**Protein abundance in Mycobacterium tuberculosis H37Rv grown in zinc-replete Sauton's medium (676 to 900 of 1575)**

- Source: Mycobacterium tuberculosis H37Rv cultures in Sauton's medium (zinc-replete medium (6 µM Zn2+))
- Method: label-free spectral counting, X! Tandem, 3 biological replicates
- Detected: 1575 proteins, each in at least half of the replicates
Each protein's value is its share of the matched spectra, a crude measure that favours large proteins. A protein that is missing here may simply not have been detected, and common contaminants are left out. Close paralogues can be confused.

- enc Type 1 encapsulin shell protein; 0.038%
- Rv2327 Conserved protein; 0.038%
- Rv2449c Putative trans-acting enoyl reductase Rv2449c; 0.038%
- secE Protein translocase subunit SecE; 0.038%
- Rv2715 Uncharacterized protein Rv2715; 0.038%
- fabD Malonyl CoA-acyl carrier protein transacylase; 0.038%
- Rv3040c Conserved protein; 0.038%
- citA Putative citrate synthase 2; 0.037%
- tgs4 Probable diacyglycerol O-acyltransferase Tgs4; 0.037%
- blaC Beta-lactamase; 0.037%
- Rv1906c Conserved protein; 0.037%
- gdh NAD-specific glutamate dehydrogenase; 0.037%
- tesA Thioesterase TesA; 0.037%
- echA17 Probable enoyl-CoA hydratase EchA17; 0.037%
- pafB Protein PafB; 0.037%
- Rv0207c NYN domain-containing protein; 0.037%
- Rv1628c Conserved protein; 0.037%
- Rv3747 Conserved protein; 0.037%
- gatB Aspartyl/glutamyl-tRNA(Asn/Gln) amidotransferase subunit B; 0.037%
- Rv2190c Probable endopeptidase Rv2190c; 0.037%
- pgmA Probable phosphoglucomutase PgmA (Glucose phosphomutase) (PGM); 0.037%
- Rv0769 Uncharacterized oxidoreductase Rv0769; 0.036%
- Rv0139 Possible oxidoreductase; 0.036%
- Rv3205c Conserved protein; 0.036%
- dcd dCTP deaminase, dUMP-forming; 0.036%
- map Methionine aminopeptidase 2; 0.036%
- sseB Putative thiosulfate sulfurtransferase SseB; 0.036%
- fabG5 Probable short-chain type dehydrogenase/reductase; 0.036%
- argB Acetylglutamate kinase; 0.036%
- Rv1006 Secreted protein; 0.036%
- adh Probable alcohol dehydrogenase adh; 0.036%
- hemE Uroporphyrinogen decarboxylase; 0.035%
- Rv0455c Conserved protein; 0.035%
- Rv2775 Probable N-acetyltransferase Rv2775; 0.035%
- atsG Probable sulfatase; 0.035%
- ask Aspartokinase; 0.035%
- Rv2859c Putative glutamine amidotransferase Rv2859c; 0.035%
- oppA Oligopeptide-binding protein OppA; 0.035%
- Rv2629 Uncharacterized protein Rv2629; 0.035%
- stf0 Trehalose 2-sulfotransferase; 0.035%
- Rv0569 Uncharacterized protein Rv0569; 0.035%
- Rv0497 Uncharacterized protein Rv0497; 0.035%
- gpgP Glucosyl-3-phosphoglycerate phosphatase; 0.035%
- pyrG CTP synthase; 0.035%
- chdC Coproheme decarboxylase; 0.035%
- lpqW Probable monoacyl phosphatidylinositol tetramannoside-binding protein LpqW; 0.035%
- Rv1126c Conserved protein; 0.034%
- lpqB Lipoprotein LpqB; 0.034%
- Rv2114 Conserved protein; 0.034%
- Rv2005c Universal stress protein Rv2005c; 0.034%
- carA Carbamoyl phosphate synthase small chain; 0.034%
- murG UDP-N-acetylglucosamine--N-acetylmuramyl-(pentapeptide) pyrophosphoryl-undecaprenol N-acetylglucosamine transferase; 0.034%
- glmM Phosphoglucosamine mutase; 0.034%
- Rv0079 Dormancy associated translation inhibitor; 0.034%, seen in 2 of 3
- epiA GDP-L-fucose synthase; 0.034%
- gabT 4-aminobutyrate aminotransferase; 0.034%
- Rv0523c Conserved protein; 0.034%
- purA Adenylosuccinate synthetase; 0.034%
- fadD21 Putative fatty-acid--CoA ligase FadD21; 0.034%
- ephC Probable epoxide hydrolase EphC (Epoxide hydratase); 0.034%
- Rv1976c RNA-binding protein; 0.034%
- vapB12 Putative antitoxin VapB12; 0.034%
- Rv0063 Possible oxidoreductase; 0.034%
- ddl D-alanine--D-alanine ligase; 0.034%
- dapF Diaminopimelate epimerase; 0.034%
- esxC; 0.033%
- lipE Probable lipase LipE; 0.033%
- atpF ATP synthase subunit b; 0.033%
- leuD 3-isopropylmalate dehydratase small subunit; 0.033%
- ephD Probable oxidoreductase EphD; 0.033%
- ephA Epoxide hydrolase A; 0.033%
- Rv3493c Conserved hypothetical Mce associated alanine and valine rich protein; 0.033%
- cobT Nicotinate-nucleotide--dimethylbenzimidazole phosphoribosyltransferase; 0.033%
- Rv0309 Possible conserved exported protein; 0.033%
- Rv0356c Acyl-coenzyme A thioesterase THEM4; 0.033%
- infB Translation initiation factor IF-2; 0.033%
- ephF Possible epoxide hydrolase EphF (Epoxide hydratase) (Arene-oxide hydratase); 0.033%
- Rv0854 Conserved protein; 0.033%
- purK N5-carboxyaminoimidazole ribonucleotide synthase; 0.033%
- hsaC Iron-dependent extradiol dioxygenase; 0.033%
- Rv2887 HTH-type transcriptional repressor Rv2887; 0.033%
- folE GTP cyclohydrolase 1; 0.033%
- ldtB L,D-transpeptidase 2; 0.033%
- Rv1771 L-gulono-1,4-lactone dehydrogenase; 0.033%
- Rv0216 Double hotdog hydratase; 0.032%
- Rv2082 Uncharacterized protein Rv2082; 0.032%
- pgi Glucose-6-phosphate isomerase; 0.032%
- pheA Prephenate dehydratase; 0.032%
- Rv1314c Corrinoid adenosyltransferase; 0.032%
- suhB Inositol-1-monophosphatase SuhB; 0.032%
- Rv3193c UPF0182 protein Rv3193c; 0.032%
- pks11 Methyl-branched alkylpyrone synthesis polyketide synthase-like Pks11; 0.032%
- Rv3267 Conserved protein (CPSA-related protein); 0.032%
- mpt83 Cell surface glycolipoprotein MPT83; 0.032%
- Rv0443 Conserved protein; 0.032%
- qcrB Cytochrome bc1 complex cytochrome b subunit; 0.032%
- Rv3717 N-acetylmuramoyl-L-alanine amidase Rv3717; 0.032%
- hpf Ribosome hibernation promotion factor; 0.032%
- subI Probable sulfate-binding lipoprotein SubI; 0.032%
- vapB40 Antitoxin VapB40; 0.032%
- aroC Chorismate synthase; 0.032%
- rplW Large ribosomal subunit protein uL23; 0.032%
- Rv2565 Uncharacterized NTE family protein Rv2565; 0.031%
- rplR Large ribosomal subunit protein uL18; 0.031%
- Rv2260 Metallo-beta-lactamase domain-containing protein; 0.031%
- Rv3198A Putative glutaredoxin Rv3198A; 0.031%
- Rv2251 Possible flavoprotein; 0.031%
- Rv3488 Transcriptional regulator Rv3488; 0.031%
- citE Citrate lyase subunit beta-like protein; 0.031%
- Rv1100 Conserved protein; 0.031%
- Rv2230c GTP cyclohydrolase 1 type 2 homolog; 0.031%
- Rv0078A Nucleotidyl transferase AbiEii/AbiGii toxin family protein; 0.031%
- glpQ2 Probable glycerophosphodiester phosphodiesterase 2; 0.031%
- fadE6 Probable acyl-CoA dehydrogenase FadE6; 0.031%
- Rv0559c Uncharacterized protein Rv0559c; 0.031%
- Rv2708c DUF3039 domain-containing protein; 0.031%
- pyrD Dihydroorotate dehydrogenase (quinone); 0.031%
- ftsY Signal recognition particle receptor FtsY; 0.031%
- tatA Sec-independent protein translocase protein TatA; 0.031%
- htdZ 3-hydroxyacyl-thioester dehydratase Z; 0.03%
- Rv0500A Putative DNA-binding protein Rv0500A; 0.03%
- Rv0123 Uncharacterized protein; 0.03%
- Rv1996 Universal stress protein Rv1996; 0.03%
- lipV Lipase LipV; 0.03%
- hisS Histidine--tRNA ligase; 0.03%
- vapB27 Antitoxin VapB27; 0.03%
- mog Probable molybdopterin biosynthesis Mog protein; 0.03%
- Rv0263c Carboxyltransferase domain-containing protein; 0.03%
- vapB33 Antitoxin VapB33; 0.03%
- Rv2285 Putative diacyglycerol O-acyltransferase Rv2285; 0.03%
- Rv2405 Conserved protein; 0.03%
- Rv3813c Conserved protein; 0.03%
- nnr Bifunctional NAD(P)H-hydrate repair enzyme Nnr; 0.03%
- mftD Pre-mycofactocin synthase; 0.03%
- purN Phosphoribosylglycinamide formyltransferase; 0.03%
- serS Serine--tRNA ligase; 0.03%
- rplT Large ribosomal subunit protein bL20; 0.029%
- Rv2989 Probable transcriptional regulatory protein; 0.029%
- vapB32 Antitoxin VapB32; 0.029%
- rpsO Small ribosomal subunit protein uS15; 0.029%
- Rv3256c Conserved protein; 0.029%
- Rv3173c Probable transcriptional regulatory protein (Probably TetR/AcrR-family); 0.029%
- chsH3 Enoyl-CoA hydratase ChsH3; 0.029%
- eccCb1 ESX-1 secretion system protein EccCb1; 0.029%
- fadA5 Steroid 3-ketoacyl-CoA thiolase; 0.029%
- dnaX DNA polymerase III subunit gamma/tau; 0.029%
- Rv0108c Uncharacterized protein; 0.029%
- Rv1066 Rhodanese domain-containing protein; 0.029%
- ureB Urease subunit beta; 0.028%
- hemD Probable uroporphyrin-III C-methyltransferase HemD (Uroporphyrinogen III methylase) (Urogen III methylase) (SUMT) (Urogen III methylase) (UROM); 0.028%
- vapC2 Ribonuclease VapC2; 0.028%
- PE_PGRS38 PE-PGRS family protein PE_PGRS38; 0.028%
- pstB1 Phosphate import ATP-binding protein PstB 1; 0.028%
- mshD Mycothiol acetyltransferase; 0.028%
- Rv0810c DUF3073 domain-containing protein; 0.028%
- gpsA1 Glycerol-3-phosphate dehydrogenase [NAD(P)+] 1; 0.028%
- Rv0248c Probable succinate dehydrogenase [iron-sulfur subunit] (Succinic dehydrogenase); 0.028%
- mmpL3 Trehalose monomycolate exporter MmpL3; 0.028%
- cobH Precorrin-8X methylmutase; 0.028%
- fadE23 Probable acyl-CoA dehydrogenase FadE23; 0.028%
- rpmI Large ribosomal subunit protein bL35; 0.028%
- rplV Large ribosomal subunit protein uL22; 0.028%
- fadD25 Putative fatty-acid--CoA ligase fadD25; 0.028%
- dprE1 Decaprenylphosphoryl-beta-D-ribose oxidase; 0.028%
- moaE1 Molybdopterin synthase catalytic subunit 1; 0.027%
- amiC Putative amidase AmiC; 0.027%
- bagB ATPase BagB; 0.027%
- Rv1993c Uncharacterized protein Rv1993c; 0.027%
- Rv1498A Conserved protein; 0.027%
- recA Protein RecA; 0.027%
- AL123456.3_prot_CCP43228.1_218; 0.027%
- Rv0940c Uncharacterized protein Rv0940c; 0.027%
- Rv1546 Uncharacterized protein Rv1546; 0.027%
- Rv2554c Putative pre-16S rRNA nuclease; 0.027%
- virR Vesiculogenesis and immune response regulator; 0.027%
- mutT3 Putative 8-oxo-dGTP diphosphatase 3; 0.027%
- Rv3819 Uncharacterized protein; 0.027%
- chsB1 Hydroxyacyl-CoA dehydrogenase ChsB1; 0.027%
- menG Demethylmenaquinone methyltransferase; 0.027%
- Rv1341 dITP/XTP pyrophosphatase; 0.027%
- Rv3816c Possible acyltransferase; 0.027%
- Rv0435c Conserved ATPase; 0.027%
- dapE Putative succinyl-diaminopimelate desuccinylase DapE; 0.027%
- dagK Diacylglycerol kinase; 0.027%
- Rv1825 UPF0749 protein Rv1825; 0.026%
- cinA CinA-like protein; 0.026%
- eccB2 ESX-2 secretion system ATPase EccB2; 0.026%
- Rv2581c Uncharacterized protein Rv2581c; 0.026%
- mce2R HTH-type transcriptional regulator Mce2R; 0.026%
- pmmA Probable phosphomannomutase PmmA (PMM) (Phosphomannose mutase); 0.026%
- Rv0146 Putative S-adenosyl-L-methionine-dependent methyltransferase Rv0146; 0.026%
- fecB2 Probable periplasmic iron-transport lipoprotein; 0.026%
- regX3 Sensory transduction protein RegX3; 0.026%
- Rv2667 Uncharacterized protein Rv2667; 0.026%
- gadB Glutamate decarboxylase; 0.026%
- Rv3528c Methyltransferase; 0.025%
- Rv0298 Antitoxin Rv0298; 0.025%
- Rv0914c Possible lipid carrier protein or keto acyl-CoA thiolase; 0.025%
- pfkA ATP-dependent 6-phosphofructokinase; 0.025%
- Rv3778c Uncharacterized protein Rv3778c; 0.025%
- Rv1770 Conserved protein; 0.025%
- scoB Probable succinyl-CoA:3-ketoacid coenzyme A transferase subunit B; 0.025%
- mraZ Transcriptional regulator MraZ; 0.025%
- Rv3038c Conserved protein; 0.025%
- pstB2 Phosphate import ATP-binding protein PstB 2; 0.025%
- bpoC Putative non-heme bromoperoxidase BpoC; 0.024%
- eccC3 ESX-3 secretion system protein EccC3; 0.024%
- Rv2473 Possible alanine and proline rich membrane protein; 0.024%
- Rv3311 Conserved protein; 0.024%
- Rv3572 Secreted protein; 0.024%, seen in 2 of 3
- pckG Phosphoenolpyruvate carboxykinase [GTP]; 0.024%
- nusB Transcription antitermination protein NusB; 0.024%
- mutT2 Putative 8-oxo-dGTP diphosphatase 2; 0.024%
- tyrA Prephenate dehydrogenase; 0.024%
- Rv0992c 5-formyltetrahydrofolate cyclo-ligase; 0.024%
- Rv1780 Conserved protein; 0.024%
- vapB35 Antitoxin VapB35; 0.024%
- dxs 1-deoxy-D-xylulose-5-phosphate synthase; 0.024%
- Rv0907 Conserved protein; 0.024%
- hom Homoserine dehydrogenase; 0.024%
- cyp125 Steroid C26-monooxygenase; 0.024%
- mmaA2 Cyclopropane mycolic acid synthase MmaA2; 0.024%
- Rv0223c Probable aldehyde dehydrogenase; 0.024%
- cobQ2 Lipid II isoglutaminyl synthase (glutamine-hydrolyzing) subunit GatD; 0.024%
- cobB NAD-dependent protein deacylase; 0.024%